PBANKA_1461800 (26S protease regulatory subunit 8, putative), Plasmodium berghei

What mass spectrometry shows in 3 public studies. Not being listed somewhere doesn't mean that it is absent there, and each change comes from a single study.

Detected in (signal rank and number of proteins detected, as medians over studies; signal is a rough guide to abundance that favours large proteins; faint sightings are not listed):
- zygotes	#240 of 1200 (1 study)
- schizonts	#1100 of 1800 (1 study)

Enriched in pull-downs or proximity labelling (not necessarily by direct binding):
- mCherry-PP1c pull-down vs wild-type control pull-down, in anti-RFP pull-downs from Plasmodium berghei ANKA gametocytes: 2.4× (n=5)